Mus musculus Thymosin beta (Tmsb15b2)

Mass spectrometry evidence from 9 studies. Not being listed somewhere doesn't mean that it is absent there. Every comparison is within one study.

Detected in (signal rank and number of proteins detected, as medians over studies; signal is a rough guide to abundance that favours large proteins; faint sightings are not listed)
  naive CD4+ T cells	no. 800 of 3100 (1 study)
  pancreatic islets	no. 3400 of 7000 (2 studies, 1400 to 5400)
  hypothalamus	no. 3400 of 6000 (1 study)
  pancreatic epithelial cells	no. 3700 of 5400 (1 study)
  kidney tubules	no. 4300 of 6600 (1 study)
  CD4+ T cells	no. 4800 of 7100 (1 study)
  kidney glomerulus	no. 5600 of 8800 (1 study)

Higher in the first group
  postnatal day 15 vs day 10 — oocytes isolated from mouse ovaries — 13× (n=6)

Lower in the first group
  postnatal day 5 vs day 2 — oocytes isolated from mouse ovaries — 2.5× (n=6)
  postnatal day 10 vs day 5 — oocytes isolated from mouse ovaries — 2× (n=6)